## LDBPK_365350 – 40S ribosomal protein SA, putative, Leishmania donovani [E9BUP3]

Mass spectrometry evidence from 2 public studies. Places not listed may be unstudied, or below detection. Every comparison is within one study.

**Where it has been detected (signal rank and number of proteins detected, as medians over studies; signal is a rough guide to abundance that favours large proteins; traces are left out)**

- axenic amastigotes [no. 85 of 2500 (1 study)]
- cultured cells [no. 210 of 5800 (2 studies, 32 to 390)]

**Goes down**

- Leishmania donovani ornithine decarboxylase deletion (del-odc) promastigotes; 48 h putrescine starvation vs putrescine-supplemented 0 h: 1.6x (n=3)